**Proteins in honeybee (Apis mellifera) venom from an Andean foothill site in central Chile**

Venom was obtained by electrical stimulation from honeybee colonies in the pre-Andean foothills of the Valparaíso Region, Chile, at about 800 m altitude, and pooled across four colonies. Honeybee venom is rich in melittin and phospholipase A2, and also contains hyaluronidase, secapin, proteases and other allergens. The pooled sample was digested and profiled by mass spectrometry.

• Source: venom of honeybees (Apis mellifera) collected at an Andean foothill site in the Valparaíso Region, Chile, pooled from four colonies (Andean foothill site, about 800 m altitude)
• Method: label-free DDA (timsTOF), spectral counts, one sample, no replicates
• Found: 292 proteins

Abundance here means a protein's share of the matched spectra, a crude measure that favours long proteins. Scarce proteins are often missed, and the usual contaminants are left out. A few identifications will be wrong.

| Gene | Description | Abundance (ppm) |
| --- | --- | --- |
| P00630 | Phospholipase A2 | 150000 |
| MELT | Melittin | 66000 |
| Q08169 | Hyaluronidase | 62000 |
| B2D0J5 | Venom carboxylesterase-6 | 36000 |
| LOC410337 | Venom dipeptidyl peptidase 4 isoform X1 | 32000 |
| Q5BLY5 | Venom acid phosphatase Acph-1 | 32000 |
| Mrjp9 | Major royal jelly protein 9 | 28000 |
| Mrjp8 | Major royal jelly protein 8 | 23000 |
| 408666 | Uncharacterized protein LOC408666 | 23000 |
| 408808 | Prosaposin isoform X1 | 22000 |
| LOC408961 | Apolipophorins | 21000 |
| 408851 | Cysteine proteinase CG12163 isoform X2 | 17000 |
| Ppib | Peptidyl-prolyl cis-trans isomerase | 17000 |
| Vg | Vitellogenin | 16000 |
| P83563 | Allergen Api m 6.03 / Api m 6.04 | 15000 |
| 551205 | Glucosidase II subunit alpha | 14000 |
| LOC503505 | Icarapin-like isoform X1 | 13000 |
| Mrjp1 | Major royal jelly protein 1 | 11000 |
| Tsf1 | Transferrin | 11000 |
| Q8MQS8 | Venom serine protease 34 | 10000 |
| LOC408600 | Nucleobindin-2 | 10000 |
| LOC100576383 | alpha-1,2-Mannosidase | 8400 |
| LOC724436 | phospholipase A2 | 8100 |
| 724341 | Endoplasmic reticulum resident protein 29 | 7800 |
| LOC412898 | peptidylglycine monooxygenase | 7500 |
| Hsc70-3 | Heat shock protein cognate 3 precursor | 7400 |
| 410451 | Carboxypeptidase | 7200 |
| LOC409143 | Venom serine protease 34 isoform X1 | 6200 |
| LOC551435 | Protein disulfide-isomerase | 6100 |
| LOC552223 | DnaJ homolog shv | 5900 |
| LOC724816 | Carboxypeptidase D | 5800 |
| LOC725756 | Beta-galactosidase | 5600 |
| Mrjp2 | Major royal jelly protein 2 | 5300 |
| LOC113218576 | lysozyme | 5000 |
| LOC413324 | Chitinase-like protein Idgf4 isoform X2 | 4900 |
| LOC551763 | Hypoxia up-regulated protein 1 | 4800 |
| I1VC85 | Secapin-2 | 4800 |
| LOC724703 | Modular serine protease | 4600 |
| Mrjp3 | Major royal jelly protein 3 | 4600 |
| 100578168 | Fucosyltransferase | 4500 |
| LOC409468 | A disintegrin and metalloproteinase with thrombospondin motifs 8 isoform X1 | 4500 |
| 725215 | Venom acid phosphatase Acph-1 | 4200 |
| 550671 | CLIP domain-containing serine protease | 4200 |
| Obp14 | Odorant binding protein 14 precursor | 3900 |
| LOC409474 | Laminin subunit gamma-1 | 3900 |
| LOC551651 | Ferritin | 3800 |
| 552191 | Endoplasmic reticulum resident protein 44 isoform X2 | 3800 |
| LOC551664 | Palmitoyl-protein thioesterase 1 | 3700 |
| 551273 | Lysosomal Pro-X carboxypeptidase | 3700 |
| 409165 | Calreticulin | 3600 |
| 409341 | Lysosomal aspartic protease | 3600 |
| LOC408874 | chitinase | 3500 |
| LOC100578030 | Antichymotrypsin-2 isoform X1 | 3200 |
| 727510 | Lactosylceramide 4-alpha-galactosyltransferase isoform X2 | 3200 |
| 412150 | Heat shock protein 83 | 3100 |
| 726269 | Glutathione peroxidase | 3100 |
| 408327 | Uncharacterized protein LOC408327 | 3100 |
| LOC409911 | Protein disulfide-isomerase | 3000 |
| LOC411006 | Endoplasmic reticulum lectin 1 | 3000 |
| LOC724644 | Uncharacterized protein LOC724644 | 2900 |
| P01499 | Mast cell degranulating peptide | 2900 |
| LOC410975 | Uncharacterized protein LOC410975 isoform X1 | 2800 |
| LOC410362 | MOXD1 homolog 2 | 2800 |
| LOC409517 | Digestive cysteine proteinase 1 | 2800 |
| LOC100578909 | Procollagen-lysine,2-oxoglutarate 5-dioxygenase 3 isoform X1 | 2700 |
| C1q-VP | C1q-like venom protein | 2700 |
| 410539 | Protein 5NUC | 2600 |
| Hex70a | Hexamerin 70a | 2500 |
| Mrjp5 | Major royal jelly protein 5 | 2400 |
| LOC410734 | Glucose dehydrogenase | 2400 |
| H9KQJ7 | Omega-conotoxin-like protein 1 | 2300 |
| 551684 | Ferritin | 2300 |
| 411647 | Calumenin | 2300 |
| LOC410733 | Glucose dehydrogenase | 2200 |
| LOC551913 | Protein CREG1 | 2200 |
| LOC410801 | Cathepsin L1 | 2200 |
| LOC412838 | Alpha-mannosidase | 2200 |
| 413256 | Uncharacterized protein LOC413256 | 2200 |
| LOC102655788 | Uncharacterized protein LOC102655788 | 2200 |
| 552756 | Cathepsin L1 | 2100 |
| 552086 | Aldose 1-epimerase | 2000 |
| LOC410035 | Dorsal-ventral patterning protein Sog isoform X2 | 1900 |
| 406146 | Hyaluronidase | 1800 |
| LOC552836 | Uncharacterized protein LOC552836 | 1800 |
| A4 | Apolipophorin-III-like protein precursor | 1800 |
| LOC100578744 | Apolipoprotein D | 1800 |
| LOC552683 | Chitinase domain-containing protein 1 | 1800 |
| LOC412513 | Uncharacterized protein LOC412513 | 1800 |
| 100576444 | Chymotrypsin inhibitor | 1700 |
| 410663 | Selenoprotein F | 1700 |
| 413977 | Calsyntenin-1 | 1700 |
| LOC412198 | UDP-glucose:glycoprotein glucosyltransferase isoform X1 | 1700 |
| LOC725661 | Uncharacterized protein LOC725661 | 1700 |
| 409708 | Glucosylceramidase | 1600 |
| LOC725038 | NPC intracellular cholesterol transporter 2 homolog a | 1600 |
| 409790 | Multiple coagulation factor deficiency protein 2 homolog | 1600 |
| P56682 | Chymotrypsin inhibitor | 1500 |
| LOC102656186 | Trypsin-5 isoform X1 | 1500 |
| LOC724811 | kynurenine--oxoglutarate transaminase | 1400 |
| LOC412835 | Nucleoporin NUP35 | 1400 |
| 550798 | Protein ERGIC-53 | 1400 |
| 409801 | Carboxylic ester hydrolase | 1400 |
| 406122 | Actin related protein 1 | 1400 |
| LOC726444 | Ectonucleoside triphosphate diphosphohydrolase 5 | 1400 |
| LOC408618 | Furin-like protease 2 isoform X1 | 1400 |
| LOC551807 | Neurexin-4 isoform X4 | 1400 |
| 552091 | Group XV phospholipase A2 isoform X1 | 1400 |
| LOC412045 | Dolichyl-diphosphooligosaccharide--protein glycosyltransferase subunit 2 | 1400 |
| 551922 | NPC intracellular cholesterol transporter 2 homolog a | 1400 |
| 102654353 | Fucosyltransferase | 1300 |
| LOC409091 | Neurotrimin | 1300 |
| LOC410986 | Tolloid-like protein 1 isoform X5 | 1300 |
| LOC409663 | lysozyme | 1300 |
| LOC726320 | Serine protease inhibitor 27A isoform X1 | 1200 |
| 552747 | Glucosidase 2 subunit beta | 1200 |
| Cpap3-b | Cuticular protein analogous to peritrophins 3-B precursor | 1200 |
| LOC100577054 | Uncharacterized protein LOC100577054 isoform X1 | 1200 |
| LOC413627 | Regucalcin | 1200 |
| Rpn1 | Dolichyl-diphosphooligosaccharide--protein glycosyltransferase subunit 1 | 1200 |
| 412394 | alpha-L-fucosidase | 1200 |
| LOC552228 | Renin receptor isoform X2 | 1200 |
| Hsc70-4 | Heat shock protein cognate 4 | 1000 |
| LOC102656570 | Glucose dehydrogenase | 1000 |
| LOC550884 | N-sulphoglucosamine sulphohydrolase | 1000 |
| LOC413274 | guanylate cyclase | 1000 |
| 413429 | Purple acid phosphatase | 1000 |
| 107965322 | Gamma-interferon-inducible lysosomal thiol reductase | 1000 |
| 725931 | Multiple inositol polyphosphate phosphatase 1 | 1000 |
| P56587 | Tertiapin | 960 |
| LOC406081 | Glucose oxidase | 960 |
| 725718 | Cofilin/actin-depolymerizing factor homolog | 960 |
| Mrjp7 | Major royal jelly protein 7 | 960 |
| PPO | Phenoloxidase subunit A3 | 920 |
| LOC725041 | Leucine-rich repeat-containing protein 15 | 920 |
| 409004 | Ras-related protein Rab6 isoform X1 | 920 |
| LOC725048 | Nodal modulator 3 isoform X2 | 880 |
| 724779 | Protein artichoke | 880 |
| 552600 | GILT-like protein 1 | 880 |
| 100577527 | Uncharacterized protein LOC100577527 | 840 |
| 409999 | Lipase | 840 |
| LOC409814 | Beta-glucuronidase | 840 |
| CUTA | Protein CutA homolog isoform X1 | 840 |
| 409890 | Peptidyl-prolyl cis-trans isomerase | 800 |
| 412526 | Protein disulfide-isomerase A6 homolog | 800 |
| LOC413441 | DnaJ homolog subfamily C member 3 | 760 |
| Q17058 | Alpha-glucosidase | 760 |
| LOC551373 | Ectonucleoside triphosphate diphosphohydrolase 5 isoform X1 | 760 |
| 409709 | Glucosylceramidase | 720 |
| 551617 | Uncharacterized protein LOC551617 | 680 |
| Q5BLY4 | Icarapin-like | 680 |
| 551603 | Ras-related protein Rab-11A | 680 |
| 408474 | Apyrase isoform X1 | 680 |
| 544670 | Elongation factor 1-alpha | 680 |
| Mrjp4 | Major royal jelly protein 4 | 680 |
| 408621 | ER membrane protein complex subunit 7 | 640 |
| C0HLU0 | Secapin-1 | 640 |
| LOC725273 | Uncharacterized protein LOC725273 isoform X1 | 640 |
| 409398 | Superoxide dismutase | 640 |
| 107965279 | phospholipase A1 | 640 |
| 726353 | Uncharacterized protein LOC726353 isoform X1 | 640 |
| 408807 | IRP30 | 600 |
| Obp13 | OBP13 | 600 |
| LOC411889 | Serine protease K12H4.7 | 560 |
| Obp21 | Odorant binding protein 21 precursor | 560 |
| LOC552678 | Enolase | 560 |
| 100577844 | Uncharacterized protein LOC100577844 isoform X1 | 560 |
| LOC551882 | Protein dj-1beta | 560 |
| 727472 | Peptidoglycan-recognition protein | 560 |
| 406154 | Profilin | 560 |
| LOC726698 | Serine protease snake | 560 |
| LOC411748 | protein kinase C-binding protein NELL1 | 560 |
| 410234 | UDP-glucuronate decarboxylase | 560 |
| 727126 | Uncharacterized protein LOC727126 | 520 |
| 412543 | Uncharacterized protein LOC412543 isoform X1 | 520 |
| Tpi | Triosephosphate isomerase | 480 |
| LOC113219268 | Uncharacterized protein LOC113219268 isoform X1 | 480 |
| 727390 | Uncharacterized protein LOC727390 isoform X2 | 480 |
| LOC102656354 | Uncharacterized protein LOC102656354 | 480 |
| CSP3 | Antennal-specific protein 3c | 480 |
| 552382 | Alpha-mannosidase | 480 |
| 494523 | Glutathione peroxidase | 440 |
| 408987 | Sortilin-related receptor | 440 |
| 551031 | Uncharacterized protein LOC551031 | 440 |
| LOC409368 | interferon-related developmental regulator 1-like | 440 |
| B2D0J4 | Venom dipeptidyl peptidase 4 | 440 |
| 107965838 | Endoribonuclease | 440 |
| LOC409861 | Nucleoside diphosphate kinase | 440 |
| 552398 | Hexosyltransferase | 440 |
| 409488 | Protein-L-isoaspartate O-methyltransferase | 400 |
| LOC410890 | Protein seele | 400 |
| LOC408937 | SPARC | 400 |
| LOC100577168 | Uncharacterized protein LOC100577168 | 400 |
| LOC113218958 | Superoxide dismutase | 400 |
| LOC725788 | Plexin domain-containing protein 2 isoform X1 | 400 |
| LOC726429 | Uncharacterized protein LOC726429 | 400 |
| Obp4 | Odorant binding protein 4 precursor | 400 |
| LOC726421 | Membrane metallo-endopeptidase-like 1 isoform X2 | 400 |
| LOC552154 | Uncharacterized protein LOC552154 | 400 |
| LOC412103 | Transport and Golgi organization protein 1 isoform X4 | 360 |
| LOC552077 | ER membrane protein complex subunit 1 | 360 |
| 409481 | ADP-ribosylation factor | 360 |
| LOC552141 | Beta-1,4-N-acetylgalactosaminyltransferase | 360 |
| 100577408 | Leukocyte elastase inhibitor | 360 |
| 102654987 | Ras-related protein Rab-1A | 360 |
| LOC725122 | Uncharacterized protein LOC725122 isoform X2 | 360 |
| 725882 | Uncharacterized protein LOC725882 | 360 |
| LOC725848 | Uncharacterized protein LOC725848 | 360 |
| LOC107964964 | Uncharacterized protein LOC107964964 | 360 |
| P85831 | Prohormone-4 | 360 |
| 408516 | Protein D2 isoform X3 | 360 |
| LOC725078 | Uncharacterized protein LOC725078 isoform X1 | 320 |
| LOC726737 | Venom acid phosphatase Acph-1 | 320 |
| LOC409366 | Integral membrane protein 2 | 320 |
| LOC725552 | DNA-directed RNA polymerase subunit | 320 |
| 725260 | Uncharacterized protein LOC725260 | 320 |
| LOC725883 | Guanine nucleotide-binding protein subunit gamma-1 | 320 |
| LOC552798 | Sodium-coupled neutral amino acid transporter 10 isoform X1 | 320 |
| Mrjp6 | Major royal jelly protein 6 | 320 |
| LOC726286 | Uncharacterized protein LOC726286 | 320 |
| 551044 | Glucose dehydrogenase | 320 |
| LOC409307 | Phospholipase A2 | 320 |
| 408426 | Lysosomal thioesterase PPT2 homolog isoform X1 | 320 |
| LOC552435 | alpha-1,2-Mannosidase | 320 |
| 724477 | Vitamin K-dependent protein C isoform X1 | 280 |
| 727309 | Glutaredoxin-C4 isoform X2 | 280 |
| LOC107963996 | Leucine-rich repeat-containing protein 70 | 280 |
| LOC100576326 | Phenoloxidase-activating factor 2 isoform X1 | 280 |
| 724386 | NPC intracellular cholesterol transporter 2 | 280 |
| LOC725899 | Alpha-galactosidase | 280 |
| 551268 | phospholipase A1 | 280 |
| LOC552428 | Uncharacterized protein LOC552428 | 280 |
| LOC411344 | Fasciclin-1 isoform X4 | 280 |
| 409849 | Fasciclin-2 isoform X3 | 280 |
| 551968 | Aldose reductase | 240 |
| 551785 | 6-phosphogluconolactonase | 240 |
| LOC408953 | Peroxidase isoform X3 | 240 |
| 552602 | Transmembrane emp24 domain-containing protein | 240 |
| 409451 | Thioredoxin | 240 |
| 408572 | Transgelin | 240 |
| 725230 | Histone H4 | 240 |
| 552645 | Mesencephalic astrocyte-derived neurotrophic factor homolog | 240 |
| LOC552459 | Glycine-rich cell wall structural protein 1 isoform X2 | 240 |
| LOC413012 | EH domain-containing protein 3 | 200 |
| LOC100578816 | Uncharacterized protein LOC100578816 | 200 |
| LOC409365 | Lysosomal alpha-glucosidase | 200 |
| 102656890 | Thioredoxin domain-containing protein 17 | 200 |
| 725498 | Protein mesh | 200 |
| 552115 | peptidylprolyl isomerase | 200 |
| 411542 | Signal recognition particle receptor subunit alpha homolog | 200 |
| PGAM2 | Phosphoglycerate mutase | 200 |
| 725813 | Uncharacterized protein LOC725813 | 200 |
| Obp17 | OBP17 | 200 |
| LOC100578311 | UMP-CMP kinase | 200 |
| LOC409714 | protein-tyrosine-phosphatase | 200 |
| 413489 | Deoxyribonuclease-2-alpha | 200 |
| 551227 | Myb-like protein I isoform X2 | 200 |
| 100577576 | Protein obstructor-E | 160 |
| LOC102655185 | Uncharacterized protein LOC102655185 isoform X1 | 160 |
| 413631 | Vanin-like protein 1 | 160 |
| 100577847 | Uncharacterized protein LOC100577847 isoform X1 | 160 |
| LOC727193 | phospholipase A1 | 160 |
| 100302106 | Uncharacterized protein LOC100302106 | 160 |
| LOC726966 | Angiotensin-converting enzyme | 160 |
| LOC552229 | Carboxylic ester hydrolase | 160 |
| 409949 | Agrin | 160 |
| LOC552283 | glutathione transferase | 160 |
| 412460 | cystathionine gamma-lyase | 160 |
| 409265 | Dolichyl-diphosphooligosaccharide--protein glycosyltransferase subunit STT3A | 160 |
| LOC413785 | peptidylprolyl isomerase | 160 |
| LOC408568 | Peptidyl-alpha-hydroxyglycine alpha-amidating lyase 1 isoform X4 | 160 |
| LOC107965485 | Uncharacterized protein LOC107965485 | 160 |
| LOC725926 | Collagen alpha-1(IV) chain isoform X2 | 160 |
| LOC409278 | Apolipoprotein D | 160 |
| LOC409281 | Protein sel-1 homolog 1 | 160 |
| 411832 | Translationally-controlled tumor protein homolog | 160 |
| 409126 | Ras-related protein Rab-2 | 160 |
| LOC413579 | alpha-1,2-Mannosidase | 120 |
| LOC552018 | tRNA (guanine(26)-N(2))-dimethyltransferase | 120 |
| 100576174 | Uncharacterized protein LOC100576174 | 120 |
| 726495 | Protein D2 | 120 |
| P17722 | Defensin-1 | 120 |
| LOC411417 | Uncharacterized protein LOC411417 isoform X2 | 120 |
| LOC726872 | LDLR chaperone boca | 120 |
| 411943 | glutaminyl-peptide cyclotransferase | 120 |
| LOC409826 | Proteoglycan 4 isoform X2 | 120 |
| LOC725591 | Protein crumbs isoform X2 | 120 |
| 412523 | Out at first protein | 120 |
| LOC411903 | Dyslexia-associated protein KIAA0319 | 120 |
| LOC102655078 | zonadhesin | 120 |
| LOC552572 | Eukaryotic translation initiation factor 5A | 120 |
| 552068 | Protein phosphatase 1L isoform X2 | 120 |
| 414035 | Lachesin isoform X2 | 120 |

Phospholipase A2 ranks first, followed by melittin, hyaluronidase and the venom enzymes carboxylesterase-6, dipeptidyl peptidase 4 and acid phosphatase Acph-1; the small venom peptide secapin-2 is also detected. Major royal jelly proteins 9 and 8 sit high in the list. Apolipophorins and vitellogenin are hemolymph proteins and may reflect body fluid collected alongside the venom.